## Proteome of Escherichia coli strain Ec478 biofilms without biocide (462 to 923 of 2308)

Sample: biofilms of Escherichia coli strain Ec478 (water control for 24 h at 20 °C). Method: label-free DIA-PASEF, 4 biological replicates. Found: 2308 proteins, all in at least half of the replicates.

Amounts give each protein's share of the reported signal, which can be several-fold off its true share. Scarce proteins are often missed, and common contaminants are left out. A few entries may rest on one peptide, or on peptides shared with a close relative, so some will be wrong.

| Rank | Gene | Description | Share (ppm) |
| --- | --- | --- | --- |
| 462 | yiiM | Protein YiiM | 470 |
| 463 | rpsS | Small ribosomal subunit protein uS19 | 470 |
| 464 | cyoB | Cytochrome bo(3) ubiquinol oxidase subunit 1 | 470 |
| 465 | rimP | Ribosome maturation factor RimP | 470 |
| 466 | melA | Alpha-galactosidase | 470 |
| 467 | osmC | Peroxiredoxin OsmC | 460 |
| 468 | ycaO | Ribosomal protein S12 methylthiotransferase accessory factor YcaO | 460 |
| 469 | poxB | Pyruvate dehydrogenase [ubiquinone] | 460 |
| 470 | yggN | Uncharacterized protein YggN | 460 |
| 471 | pyrC | Dihydroorotase | 460 |
| 472 | phoP | Transcriptional regulatory protein PhoP | 450 |
| 473 | speB | Agmatinase | 450 |
| 474 | bamD | Outer membrane protein assembly factor BamD | 450 |
| 475 | asd | Aspartate-semialdehyde dehydrogenase | 450 |
| 476 | nagE | PTS system N-acetylglucosamine-specific EIICBA component | 450 |
| 477 | dnaJ | Chaperone protein DnaJ | 450 |
| 478 | yfcF | Glutathione S-transferase YfcF | 450 |
| 479 | kdsB | 3-deoxy-manno-octulosonate cytidylyltransferase | 440 |
| 480 | potF | Putrescine-binding periplasmic protein PotF | 440 |
| 481 | ybeZ | PhoH-like protein | 440 |
| 482 | tyrS | Tyrosine--tRNA ligase | 440 |
| 483 | dcuA | C4-dicarboxylate transporter DcuA | 440 |
| 484 | nuoH | NADH-quinone oxidoreductase subunit H | 440 |
| 485 | yfcH | Epimerase family protein YfcH | 440 |
| 486 | astB | N-succinylarginine dihydrolase | 440 |
| 487 | ugd | UDP-glucose 6-dehydrogenase | 440 |
| 488 | putA | Bifunctional protein PutA | 440 |
| 489 | artI | Putative ABC transporter arginine-binding protein 2 | 430 |
| 490 | rcsF | Outer membrane lipoprotein RcsF | 430 |
| 491 | ggt | Glutathione hydrolase proenzyme | 430 |
| 492 | hyaB | Hydrogenase-1 large chain | 430 |
| 493 | rlmN | Dual-specificity RNA methyltransferase RlmN | 430 |
| 494 | lolA | Outer-membrane lipoprotein carrier protein | 430 |
| 495 | ybeL | Uncharacterized protein YbeL | 420 |
| 496 | glmU | Bifunctional protein GlmU | 420 |
| 497 | csgC | Curli assembly protein CsgC | 420 |
| 498 | yciF | Protein YciF | 420 |
| 499 | yajD | Putative HNH nuclease YajD | 420 |
| 500 | yghU | Disulfide-bond oxidoreductase YghU | 420 |
| 501 | ynhG | Probable L,D-transpeptidase YnhG | 410 |
| 502 | sdaA | L-serine dehydratase 1 | 410 |
| 503 | uxaC | Uronate isomerase | 410 |
| 504 | yciO | Uncharacterized protein YciO | 410 |
| 505 | dsbC | Thiol:disulfide interchange protein DsbC | 410 |
| 506 | aroB | 3-dehydroquinate synthase | 410 |
| 507 | nagB | Glucosamine-6-phosphate deaminase | 400 |
| 508 | fabH | Beta-ketoacyl-[acyl-carrier-protein] synthase III | 400 |
| 509 | psd | Phosphatidylserine decarboxylase proenzyme | 400 |
| 510 | lsrG | (4S)-4-hydroxy-5-phosphonooxypentane-2,3-dione isomerase | 400 |
| 511 | dksA | RNA polymerase-binding transcription factor DksA | 400 |
| 512 | hyaA | Hydrogenase-1 small chain | 400 |
| 513 | lepA | Elongation factor 4 | 390 |
| 514 | ycgB | Uncharacterized protein YcgB | 390 |
| 515 | nemA | N-ethylmaleimide reductase | 390 |
| 516 | ispF | 2-C-methyl-D-erythritol 2,4-cyclodiphosphate synthase | 390 |
| 517 | yeiP | Elongation factor P-like protein | 390 |
| 518 | hemB | Delta-aminolevulinic acid dehydratase | 390 |
| 519 | ydiZ | Uncharacterized protein YdiZ | 390 |
| 520 | prfB | Peptide chain release factor RF2 | 380 |
| 521 | gloB | Hydroxyacylglutathione hydrolase GloB | 380 |
| 522 | dut | Deoxyuridine 5'-triphosphate nucleotidohydrolase | 380 |
| 523 | cyoA | Cytochrome bo(3) ubiquinol oxidase subunit 2 | 380 |
| 524 | engB | Probable GTP-binding protein EngB | 380 |
| 525 | ddpA | Probable D,D-dipeptide-binding periplasmic protein DdpA | 370 |
| 526 | cnoX | Chaperedoxin | 370 |
| 527 | rpe | Ribulose-phosphate 3-epimerase | 370 |
| 528 | frmA | S-(hydroxymethyl)glutathione dehydrogenase | 370 |
| 529 | rplP | Large ribosomal subunit protein uL16 | 370 |
| 530 | aroE | Shikimate dehydrogenase (NADP(+)) | 370 |
| 531 | trpB | Tryptophan synthase beta chain | 370 |
| 532 | secD | Protein translocase subunit SecD | 370 |
| 533 | nuoF | NADH-quinone oxidoreductase subunit F | 370 |
| 534 | efeO | Iron uptake system component EfeO | 360 |
| 535 | prfC | Peptide chain release factor RF3 | 360 |
| 536 | argS | Arginine--tRNA ligase | 360 |
| 537 | bcsB | Cyclic di-GMP-binding protein | 360 |
| 538 | rsmC | Ribosomal RNA small subunit methyltransferase C | 360 |
| 539 | ydcH | Uncharacterized protein YdcH | 360 |
| 540 | gcvP | Glycine dehydrogenase (decarboxylating) | 360 |
| 541 | fadR | Fatty acid metabolism regulator protein | 360 |
| 542 | yeeZ | Protein YeeZ | 360 |
| 543 | maeB | NADP-dependent malic enzyme | 360 |
| 544 | sufC | Probable ATP-dependent transporter SufC | 360 |
| 545 | pyrF | Orotidine 5'-phosphate decarboxylase | 360 |
| 546 | ybiT | Probable ATP-binding protein YbiT | 360 |
| 547 | pflA | Pyruvate formate-lyase 1-activating enzyme | 360 |
| 548 | fic | Probable protein adenylyltransferase Fic | 360 |
| 549 | tsaC | Threonylcarbamoyl-AMP synthase | 350 |
| 550 | rluB | Ribosomal large subunit pseudouridine synthase B | 350 |
| 551 | kdgR | HTH-type transcriptional regulator KdgR | 350 |
| 552 | yajG | Uncharacterized lipoprotein YajG | 350 |
| 553 | dhaL | PEP-dependent dihydroxyacetone kinase, ADP-binding subunit DhaL | 350 |
| 554 | glgP | Glycogen phosphorylase | 350 |
| 555 | aroF | Phospho-2-dehydro-3-deoxyheptonate aldolase, Tyr-sensitive | 350 |
| 556 | nupC | Nucleoside permease NupC | 350 |
| 557 | obgE | GTPase ObgE/CgtA | 350 |
| 558 | cdd | Cytidine deaminase | 350 |
| 559 | rnb | Exoribonuclease 2 | 340 |
| 560 | proQ | RNA chaperone ProQ | 340 |
| 561 | rnr | Ribonuclease R | 340 |
| 562 | fabZ | 3-hydroxyacyl-[acyl-carrier-protein] dehydratase FabZ | 340 |
| 563 | glyQ | Glycine--tRNA ligase alpha subunit | 340 |
| 564 | acnA | Aconitate hydratase A | 340 |
| 565 | galK | Galactokinase | 340 |
| 566 | yeaH | UPF0229 protein YeaH | 340 |
| 567 | bluF | Blue light- and temperature-regulated antirepressor BluF | 330 |
| 568 | yiiS | UPF0381 protein YiiS | 330 |
| 569 | damX | Cell division protein DamX | 330 |
| 570 | ygiC | Putative acid--amine ligase YgiC | 330 |
| 571 | yeeN | Probable transcriptional regulatory protein YeeN | 330 |
| 572 | ddlA | D-alanine--D-alanine ligase A | 330 |
| 573 | lipA | Lipoyl synthase | 330 |
| 574 | cmk | Cytidylate kinase | 330 |
| 575 | rodZ | Cytoskeleton protein RodZ | 330 |
| 576 | glnS | Glutamine--tRNA ligase | 330 |
| 577 | apaG | Protein ApaG | 330 |
| 578 | yebY | Uncharacterized protein YebY | 330 |
| 579 | glmM | Phosphoglucosamine mutase | 320 |
| 580 | yciE | Protein YciE | 320 |
| 581 | yhhX | Uncharacterized oxidoreductase YhhX | 320 |
| 582 | rob | Right origin-binding protein | 320 |
| 583 | grxD | Glutaredoxin 4 | 320 |
| 584 | fre | NAD(P)H-flavin reductase | 320 |
| 585 | metQ | D-methionine-binding lipoprotein MetQ | 320 |
| 586 | glgC | Glucose-1-phosphate adenylyltransferase | 320 |
| 587 | trxB | Thioredoxin reductase | 320 |
| 588 | sixA | Phosphohistidine phosphatase SixA | 320 |
| 589 | map | Methionine aminopeptidase | 320 |
| 590 | cysH | Phosphoadenosine 5'-phosphosulfate reductase | 320 |
| 591 | pspA | Phage shock protein A | 320 |
| 592 | yceF | 7-methyl-GTP pyrophosphatase | 310 |
| 593 | ansB | L-asparaginase 2 | 310 |
| 594 | purR | HTH-type transcriptional repressor PurR | 310 |
| 595 | msrC | Free methionine-R-sulfoxide reductase | 310 |
| 596 | panB | 3-methyl-2-oxobutanoate hydroxymethyltransferase | 310 |
| 597 | accA | Acetyl-coenzyme A carboxylase carboxyl transferase subunit alpha | 310 |
| 598 | ycgM | Oxaloacetate tautomerase YcgM | 310 |
| 599 | lpxM | Lipid A biosynthesis myristoyltransferase | 310 |
| 600 | sohB | Probable protease SohB | 310 |
| 601 | yebC | Probable transcriptional regulatory protein YebC | 300 |
| 602 | mtlD | Mannitol-1-phosphate 5-dehydrogenase | 300 |
| 603 | polA | DNA polymerase I | 300 |
| 604 | fumB | Fumarate hydratase class I, anaerobic | 300 |
| 605 | ubiE | Ubiquinone/menaquinone biosynthesis C-methyltransferase UbiE | 300 |
| 606 | sspB | Stringent starvation protein B | 300 |
| 607 | queF | NADPH-dependent 7-cyano-7-deazaguanine reductase | 300 |
| 608 | aroC | Chorismate synthase | 300 |
| 609 | secF | Protein translocase subunit SecF | 300 |
| 610 | yhbW | Luciferase-like monooxygenase | 300 |
| 611 | secA | Protein translocase subunit SecA | 300 |
| 612 | ddlB | D-alanine--D-alanine ligase B | 290 |
| 613 | pdxJ | Pyridoxine 5'-phosphate synthase | 290 |
| 614 | pdxB | Erythronate-4-phosphate dehydrogenase | 290 |
| 615 | ispG | 4-hydroxy-3-methylbut-2-en-1-yl diphosphate synthase (flavodoxin) | 290 |
| 616 | pntA | NAD(P) transhydrogenase subunit alpha | 290 |
| 617 | slyD | FKBP-type peptidyl-prolyl cis-trans isomerase SlyD | 290 |
| 618 | ygiN | Probable quinol monooxygenase YgiN | 290 |
| 619 | agaR | Putative aga operon transcriptional repressor | 290 |
| 620 | glpD | Aerobic glycerol-3-phosphate dehydrogenase | 290 |
| 621 | fadL | Long-chain fatty acid transport protein | 290 |
| 622 | ybiB | Uncharacterized protein YbiB | 290 |
| 623 | ffh | Signal recognition particle protein | 290 |
| 624 | pyrH | Uridylate kinase | 290 |
| 625 | katG | Catalase-peroxidase | 280 |
| 626 | dadX | Alanine racemase, catabolic | 280 |
| 627 | tldD | Metalloprotease TldD | 280 |
| 628 | yqjG | Glutathionyl-hydroquinone reductase YqjG | 280 |
| 629 | nadE | NH(3)-dependent NAD(+) synthetase | 280 |
| 630 | cpxR | Transcriptional regulatory protein CpxR | 280 |
| 631 | smpB | SsrA-binding protein | 280 |
| 632 | hslO | 33 kDa chaperonin | 280 |
| 633 | ribC | Riboflavin synthase | 280 |
| 634 | gstA | Glutathione S-transferase GstA | 280 |
| 635 | roxA | Ribosomal protein uL16 3-hydroxylase | 280 |
| 636 | hupB | DNA-binding protein HU-beta | 280 |
| 637 | queD | 6-carboxy-5,6,7,8-tetrahydropterin synthase | 280 |
| 638 | nagD | Ribonucleotide monophosphatase NagD | 280 |
| 639 | yqfB | N(4)-acetylcytidine amidohydrolase | 280 |
| 640 | rsmA | Ribosomal RNA small subunit methyltransferase A | 280 |
| 641 | fadD | Long-chain-fatty-acid--CoA ligase | 280 |
| 642 | mnmA | tRNA-specific 2-thiouridylase MnmA | 280 |
| 643 | trpA | Tryptophan synthase alpha chain | 270 |
| 644 | rcnB | Nickel/cobalt homeostasis protein RcnB | 270 |
| 645 | ygfB | UPF0149 protein YgfB | 270 |
| 646 | xthA | Exodeoxyribonuclease III | 270 |
| 647 | gpsA | Glycerol-3-phosphate dehydrogenase [NAD(P)+] | 270 |
| 648 | msyB | Acidic protein MsyB | 270 |
| 649 | pdxK | Pyridoxine/pyridoxal/pyridoxamine kinase | 270 |
| 650 | ftnA | Bacterial non-heme ferritin | 270 |
| 651 | folP | Dihydropteroate synthase | 270 |
| 652 | mlaD | Intermembrane phospholipid transport system binding protein MlaD | 270 |
| 653 | gmk | Guanylate kinase | 270 |
| 654 | gloC | Hydroxyacylglutathione hydrolase GloC | 270 |
| 655 | ndh | Type II NADH:quinone oxidoreductase | 270 |
| 656 | yfgM | Ancillary SecYEG translocon subunit | 270 |
| 657 | yhdW | Putative amino-acid ABC transporter-binding protein YhdW | 260 |
| 658 | ycaR | UPF0434 protein YcaR | 260 |
| 659 | ugpB | sn-glycerol-3-phosphate-binding periplasmic protein UgpB | 260 |
| 660 | lolB | Outer-membrane lipoprotein LolB | 260 |
| 661 | gabD | Succinate-semialdehyde dehydrogenase [NADP(+)] GabD | 260 |
| 662 | glnK | Nitrogen regulatory protein GlnK | 260 |
| 663 | cysP | Thiosulfate-binding protein | 260 |
| 664 | pepE | Peptidase E | 260 |
| 665 | nrdR | Transcriptional repressor NrdR | 260 |
| 666 | glgB | 1,4-alpha-glucan branching enzyme GlgB | 260 |
| 667 | maeA | NAD-dependent malic enzyme | 260 |
| 668 | cysI | Sulfite reductase [NADPH] hemoprotein beta-component | 260 |
| 669 | slyA | Transcriptional regulator SlyA | 260 |
| 670 | gor | Glutathione reductase | 250 |
| 671 | uvrA | UvrABC system protein A | 250 |
| 672 | ymdB | O-acetyl-ADP-ribose deacetylase | 250 |
| 673 | gltL | Glutamate/aspartate import ATP-binding protein GltL | 250 |
| 674 | tas | Protein tas | 250 |
| 675 | yfcG | Disulfide-bond oxidoreductase YfcG | 250 |
| 676 | glsA1 | Glutaminase 1 | 250 |
| 677 | pepT | Peptidase T | 250 |
| 678 | csgG | Curli production assembly/transport component CsgG | 250 |
| 679 | dbpA | ATP-dependent RNA helicase DbpA | 250 |
| 680 | dosC | Diguanylate cyclase DosC | 250 |
| 681 | yebV | Uncharacterized protein YebV | 250 |
| 682 | ilvC | Ketol-acid reductoisomerase (NADP(+)) | 250 |
| 683 | lamB | Maltoporin | 250 |
| 684 | astE | Succinylglutamate desuccinylase | 240 |
| 685 | proB | Glutamate 5-kinase | 240 |
| 686 | nagK | N-acetyl-D-glucosamine kinase | 240 |
| 687 | hpf | Ribosome hibernation promoting factor | 240 |
| 688 | fumC | Fumarate hydratase class II | 240 |
| 689 | murA | UDP-N-acetylglucosamine 1-carboxyvinyltransferase | 240 |
| 690 | plsC | 1-acyl-sn-glycerol-3-phosphate acyltransferase | 240 |
| 691 | hxpB | Hexitol phosphatase B | 240 |
| 692 | udk | Uridine kinase | 240 |
| 693 | ytfJ | Uncharacterized protein YtfJ | 240 |
| 694 | mrp | Iron-sulfur cluster carrier protein | 240 |
| 695 | dapB | 4-hydroxy-tetrahydrodipicolinate reductase | 240 |
| 696 | yaeQ | Uncharacterized protein YaeQ | 240 |
| 697 | yacL | UPF0231 protein YacL | 240 |
| 698 | yihX | Alpha-D-glucose 1-phosphate phosphatase YihX | 240 |
| 699 | ydbK | Probable pyruvate-flavodoxin oxidoreductase | 240 |
| 700 | rhlE | ATP-dependent RNA helicase RhlE | 240 |
| 701 | dcp | Dipeptidyl carboxypeptidase | 240 |
| 702 | mpl | UDP-N-acetylmuramate--L-alanyl-gamma-D-glutamyl-meso-2,6-diaminoheptandioate ligase | 240 |
| 703 | yfhM | Alpha-2-macroglobulin | 230 |
| 704 | hemY | Protein HemY | 230 |
| 705 | yjdC | HTH-type transcriptional regulator YjdC | 230 |
| 706 | yieH | 6-phosphogluconate phosphatase | 230 |
| 707 | yceI | Protein YceI | 230 |
| 708 | moeA | Molybdopterin molybdenumtransferase | 230 |
| 709 | fumA | Fumarate hydratase class I, aerobic | 230 |
| 710 | ycdX | Probable phosphatase YcdX | 230 |
| 711 | yjaG | Uncharacterized protein YjaG | 230 |
| 712 | yheO | Uncharacterized protein YheO | 230 |
| 713 | yceM | Putative oxidoreductase YceM | 230 |
| 714 | rapA | RNA polymerase-associated protein RapA | 230 |
| 715 | yaiA | Uncharacterized protein YaiA | 230 |
| 716 | otsA | Trehalose-6-phosphate synthase | 230 |
| 717 | pheA | Bifunctional chorismate mutase/prephenate dehydratase | 230 |
| 718 | bioD2 | ATP-dependent dethiobiotin synthetase BioD 2 | 220 |
| 719 | fiu | Catecholate siderophore receptor Fiu | 220 |
| 720 | queE | 7-carboxy-7-deazaguanine synthase | 220 |
| 721 | yfbR | 5'-deoxynucleotidase YfbR | 220 |
| 722 | glpQ | Glycerophosphodiester phosphodiesterase, periplasmic | 220 |
| 723 | malP | Maltodextrin phosphorylase | 220 |
| 724 | ucpA | Oxidoreductase UcpA | 220 |
| 725 | fnr | Fumarate and nitrate reduction regulatory protein | 220 |
| 726 | uxaB | Altronate oxidoreductase | 220 |
| 727 | fadE | Acyl-coenzyme A dehydrogenase | 220 |
| 728 | rlpA | Endolytic peptidoglycan transglycosylase RlpA | 220 |
| 729 | nuoB | NADH-quinone oxidoreductase subunit B | 220 |
| 730 | yibN | Uncharacterized protein YibN | 220 |
| 731 | malM | Maltose operon periplasmic protein | 220 |
| 732 | tag | DNA-3-methyladenine glycosylase 1 | 220 |
| 733 | yhcO | Uncharacterized protein YhcO | 220 |
| 734 | nfsB | Oxygen-insensitive NAD(P)H nitroreductase | 220 |
| 735 | yggX | Probable Fe(2+)-trafficking protein | 220 |
| 736 | yggL | Uncharacterized protein YggL | 220 |
| 737 | narH | Respiratory nitrate reductase 1 beta chain | 220 |
| 738 | panC | Pantothenate synthetase | 210 |
| 739 | argG | Argininosuccinate synthase | 210 |
| 740 | ilvH | Acetolactate synthase isozyme 3 small subunit | 210 |
| 741 | msbA | ATP-dependent lipid A-core flippase | 210 |
| 742 | dnaN | Beta sliding clamp | 210 |
| 743 | era | GTPase Era | 210 |
| 744 | ydfZ | Putative selenoprotein YdfZ | 210 |
| 745 | trmJ | tRNA (cytidine/uridine-2'-O-)-methyltransferase TrmJ | 210 |
| 746 | ybjP | Uncharacterized lipoprotein YbjP | 210 |
| 747 | rpoZ | DNA-directed RNA polymerase subunit omega | 210 |
| 748 | yceH | UPF0502 protein YceH | 210 |
| 749 | rsuA | Ribosomal small subunit pseudouridine synthase A | 210 |
| 750 | chaB | Putative cation transport regulator ChaB | 210 |
| 751 | rlmE | Ribosomal RNA large subunit methyltransferase E | 210 |
| 752 | proC | Pyrroline-5-carboxylate reductase | 210 |
| 753 | treC | Trehalose-6-phosphate hydrolase | 210 |
| 754 | ygiF | Inorganic triphosphatase | 210 |
| 755 | hemC | Porphobilinogen deaminase | 210 |
| 756 | yobA | Protein YobA | 210 |
| 757 | ilvE | Branched-chain-amino-acid aminotransferase | 210 |
| 758 | preT | NAD-dependent dihydropyrimidine dehydrogenase subunit PreT | 210 |
| 759 | bglA | 6-phospho-beta-glucosidase BglA | 210 |
| 760 | ispH | 4-hydroxy-3-methylbut-2-enyl diphosphate reductase | 210 |
| 761 | ygfZ | tRNA-modifying protein YgfZ | 210 |
| 762 | ybcJ | Putative RNA-binding protein YbcJ | 210 |
| 763 | btuR | Corrinoid adenosyltransferase | 210 |
| 764 | pntB | NAD(P) transhydrogenase subunit beta | 200 |
| 765 | slp | Outer membrane protein Slp | 200 |
| 766 | glk | Glucokinase | 200 |
| 767 | lpxD | UDP-3-O-(3-hydroxymyristoyl)glucosamine N-acyltransferase | 200 |
| 768 | htpX | Protease HtpX | 200 |
| 769 | hisJ | Histidine-binding periplasmic protein | 200 |
| 770 | yjcH | Inner membrane protein YjcH | 200 |
| 771 | pqiB | Intermembrane transport protein PqiB | 200 |
| 772 | miaB | tRNA-2-methylthio-N(6)-dimethylallyladenosine synthase | 200 |
| 773 | nuoA | NADH-quinone oxidoreductase subunit A | 200 |
| 774 | thrC | Threonine synthase | 200 |
| 775 | ghrB | Glyoxylate/hydroxypyruvate reductase B | 200 |
| 776 | proA | Gamma-glutamyl phosphate reductase | 200 |
| 777 | rsmH | Ribosomal RNA small subunit methyltransferase H | 200 |
| 778 | ydcJ | 2-oxoadipate dioxygenase/decarboxylase | 200 |
| 779 | rlmB | 23S rRNA (guanosine-2'-O-)-methyltransferase RlmB | 200 |
| 780 | rsgA | Small ribosomal subunit biogenesis GTPase RsgA | 200 |
| 781 | yghA | Uncharacterized oxidoreductase YghA | 200 |
| 782 | dld | Quinone-dependent D-lactate dehydrogenase | 200 |
| 783 | dcyD | D-cysteine desulfhydrase | 200 |
| 784 | alaC | Glutamate-pyruvate aminotransferase AlaC | 200 |
| 785 | sufA | Iron-sulfur cluster assembly protein SufA | 200 |
| 786 | fmt | Methionyl-tRNA formyltransferase | 200 |
| 787 | hycE | Formate hydrogenlyase subunit 5 | 200 |
| 788 | rlmJ | Ribosomal RNA large subunit methyltransferase J | 190 |
| 789 | galM | Aldose 1-epimerase | 190 |
| 790 | yhfA | Protein YhfA | 190 |
| 791 | mnmE | tRNA modification GTPase MnmE | 190 |
| 792 | hybC | Hydrogenase-2 large chain | 190 |
| 793 | glpA | Anaerobic glycerol-3-phosphate dehydrogenase subunit A | 190 |
| 794 | ybhG | UPF0194 membrane protein YbhG | 190 |
| 795 | cysB | HTH-type transcriptional regulator CysB | 190 |
| 796 | ftsY | Signal recognition particle receptor FtsY | 190 |
| 797 | nuoE | NADH-quinone oxidoreductase subunit E | 190 |
| 798 | gshA | Glutamate--cysteine ligase | 190 |
| 799 | corA | Magnesium transport protein CorA | 190 |
| 800 | dmsB | Anaerobic dimethyl sulfoxide reductase chain B | 190 |
| 801 | cmoA | Carboxy-S-adenosyl-L-methionine synthase | 190 |
| 802 | ligA | DNA ligase | 190 |
| 803 | modA | Molybdate-binding protein ModA | 190 |
| 804 | hypB | Hydrogenase maturation factor HypB | 190 |
| 805 | ribF | Bifunctional riboflavin kinase/FMN adenylyltransferase | 190 |
| 806 | tolR | Tol-Pal system protein TolR | 190 |
| 807 | rph | Truncated inactive ribonuclease PH | 190 |
| 808 | fadB | Fatty acid oxidation complex subunit alpha | 190 |
| 809 | fdoG | Formate dehydrogenase-O major subunit | 190 |
| 810 | ychN | Protein YchN | 190 |
| 811 | ltaE | Low specificity L-threonine aldolase | 190 |
| 812 | yajL | Protein/nucleic acid deglycase 3 | 190 |
| 813 | lpoA | Penicillin-binding protein activator LpoA | 190 |
| 814 | cysG | Siroheme synthase | 190 |
| 815 | folC | Dihydrofolate synthase/folylpolyglutamate synthase | 180 |
| 816 | ydhQ | Protein YdhQ | 180 |
| 817 | eutL | Bacterial microcompartment shell protein EutL | 180 |
| 818 | mppA | Periplasmic murein peptide-binding protein MppA | 180 |
| 819 | cysJ | Sulfite reductase [NADPH] flavoprotein alpha-component | 180 |
| 820 | gdhA | NADP-specific glutamate dehydrogenase | 180 |
| 821 | lolD | Lipoprotein-releasing system ATP-binding protein LolD | 180 |
| 822 | rimM | Ribosome maturation factor RimM | 180 |
| 823 | yjiA | Zinc chaperone YjiA | 180 |
| 824 | ftsA | Cell division protein FtsA | 180 |
| 825 | bluR | HTH-type transcriptional repressor BluR | 180 |
| 826 | thrA | Bifunctional aspartokinase/homoserine dehydrogenase 1 | 180 |
| 827 | ygiM | Uncharacterized protein YgiM | 180 |
| 828 | tgt | Queuine tRNA-ribosyltransferase | 180 |
| 829 | lptB | Lipopolysaccharide export system ATP-binding protein LptB | 180 |
| 830 | yfbU | UPF0304 protein YfbU | 180 |
| 831 | pepA | Cytosol aminopeptidase | 180 |
| 832 | iscR | HTH-type transcriptional regulator IscR | 180 |
| 833 | ppk | Polyphosphate kinase | 180 |
| 834 | rlmL | Ribosomal RNA large subunit methyltransferase K/L | 180 |
| 835 | can | Carbonic anhydrase 2 | 180 |
| 836 | appA | Phytase AppA | 180 |
| 837 | orn | Oligoribonuclease | 180 |
| 838 | selD | Selenide, water dikinase | 170 |
| 839 | aroA | 3-phosphoshikimate 1-carboxyvinyltransferase | 170 |
| 840 | tolQ | Tol-Pal system protein TolQ | 170 |
| 841 | fis | DNA-binding protein Fis | 170 |
| 842 | nagZ | Beta-hexosaminidase | 170 |
| 843 | erfK | Probable L,D-transpeptidase ErfK/SrfK | 170 |
| 844 | ppsR | Phosphoenolpyruvate synthase regulatory protein | 170 |
| 845 | narG | Respiratory nitrate reductase 1 alpha chain | 170 |
| 846 | truB | tRNA pseudouridine synthase B | 170 |
| 847 | ybiS | Probable L,D-transpeptidase YbiS | 170 |
| 848 | rnd | Ribonuclease D | 170 |
| 849 | ybaK | Cys-tRNA(Pro)/Cys-tRNA(Cys) deacylase YbaK | 170 |
| 850 | yehS | Uncharacterized protein YehS | 170 |
| 851 | hisC | Histidinol-phosphate aminotransferase | 170 |
| 852 | mnmG | tRNA uridine 5-carboxymethylaminomethyl modification enzyme MnmG | 170 |
| 853 | slyB | Outer membrane lipoprotein SlyB | 170 |
| 854 | ribD | Riboflavin biosynthesis protein RibD | 170 |
| 855 | uvrY | Response regulator UvrY | 170 |
| 856 | rlmH | Ribosomal RNA large subunit methyltransferase H | 170 |
| 857 | yfeX | Dye-decolorizing peroxidase YfeX | 170 |
| 858 | yaaA | DNA-binding and peroxide stress resistance protein YaaA | 170 |
| 859 | yidC | Membrane protein insertase YidC | 170 |
| 860 | serB | Phosphoserine phosphatase | 170 |
| 861 | yieP | Uncharacterized HTH-type transcriptional regulator YieP | 170 |
| 862 | fadI | 3-ketoacyl-CoA thiolase FadI | 170 |
| 863 | plsB | Glycerol-3-phosphate acyltransferase | 170 |
| 864 | rseB | Sigma-E factor regulatory protein RseB | 170 |
| 865 | yhjJ | Protein YhjJ | 170 |
| 866 | ybiU | Uncharacterized protein YbiU | 170 |
| 867 | panD | Aspartate 1-decarboxylase | 160 |
| 868 | mrcB | Penicillin-binding protein 1B | 160 |
| 869 | wecG | UDP-N-acetyl-D-mannosaminuronic acid transferase | 160 |
| 870 | minE | Cell division topological specificity factor | 160 |
| 871 | uxuB | D-mannonate oxidoreductase | 160 |
| 872 | hdhA | 7alpha-hydroxysteroid dehydrogenase | 160 |
| 873 | ydcY | Uncharacterized protein YdcY | 160 |
| 874 | ppnN | Pyrimidine/purine nucleotide 5'-monophosphate nucleosidase | 160 |
| 875 | nlpI | Lipoprotein NlpI | 160 |
| 876 | argD | Acetylornithine/succinyldiaminopimelate aminotransferase | 160 |
| 877 | rpmC | Large ribosomal subunit protein uL29 | 160 |
| 878 | relA | GTP pyrophosphokinase | 160 |
| 879 | rlmG | Ribosomal RNA large subunit methyltransferase G | 160 |
| 880 | yjgR | Uncharacterized protein YjgR | 160 |
| 881 | tolC | Outer membrane protein TolC | 160 |
| 882 | yhjG | AsmA family protein YhjG | 160 |
| 883 | lldD | L-lactate dehydrogenase | 160 |
| 884 | dsbG | Thiol:disulfide interchange protein DsbG | 160 |
| 885 | mdoD | Glucans biosynthesis protein D | 160 |
| 886 | solA | N-methyl-L-tryptophan oxidase | 160 |
| 887 | rsmG | Ribosomal RNA small subunit methyltransferase G | 160 |
| 888 | fdoH | Formate dehydrogenase-O iron-sulfur subunit | 160 |
| 889 | prpD | 2-methylcitrate dehydratase | 160 |
| 890 | malK | Maltose/maltodextrin import ATP-binding protein MalK | 160 |
| 891 | dhaK | PEP-dependent dihydroxyacetone kinase, dihydroxyacetone-binding subunit DhaK | 160 |
| 892 | gltB | Glutamate synthase [NADPH] large chain | 160 |
| 893 | wecE | dTDP-4-amino-4,6-dideoxygalactose transaminase | 150 |
| 894 | codA | Cytosine deaminase | 150 |
| 895 | uxuA | Mannonate dehydratase | 150 |
| 896 | gsiB | Glutathione-binding protein GsiB | 150 |
| 897 | cycA | D-serine/D-alanine/glycine transporter | 150 |
| 898 | prkB | Probable phosphoribulokinase | 150 |
| 899 | wzzB | Chain length determinant protein | 150 |
| 900 | yagU | Inner membrane protein YagU | 150 |
| 901 | uup | ATP-binding protein Uup | 150 |
| 902 | pfkB | ATP-dependent 6-phosphofructokinase isozyme 2 | 150 |
| 903 | hybO | Hydrogenase-2 small chain | 150 |
| 904 | nadC | Nicotinate-nucleotide pyrophosphorylase [carboxylating] | 150 |
| 905 | loiP | Metalloprotease LoiP | 150 |
| 906 | folE | GTP cyclohydrolase 1 | 150 |
| 907 | yiaY | Probable alcohol dehydrogenase | 150 |
| 908 | add | Adenosine deaminase | 150 |
| 909 | yejF | Uncharacterized ABC transporter ATP-binding protein YejF | 150 |
| 910 | yqjK | Uncharacterized protein YqjK | 150 |
| 911 | cpoB | Cell division coordinator CpoB | 150 |
| 912 | ydfG | NADP-dependent 3-hydroxy acid dehydrogenase YdfG | 150 |
| 913 | speC | Constitutive ornithine decarboxylase | 150 |
| 914 | pepP | Xaa-Pro aminopeptidase | 150 |
| 915 | ytfB | Cell division protein YtfB | 150 |
| 916 | ansA | L-asparaginase 1 | 150 |
| 917 | hdeD | Protein HdeD | 150 |
| 918 | fabR | HTH-type transcriptional repressor FabR | 150 |
| 919 | hscA | Chaperone protein HscA | 150 |
| 920 | wzzE | ECA polysaccharide chain length modulation protein | 150 |
| 921 | ftsE | Cell division ATP-binding protein FtsE | 150 |
| 922 | azoR | FMN-dependent NADH:quinone oxidoreductase | 140 |
| 923 | yhbS | Uncharacterized N-acetyltransferase YhbS | 140 |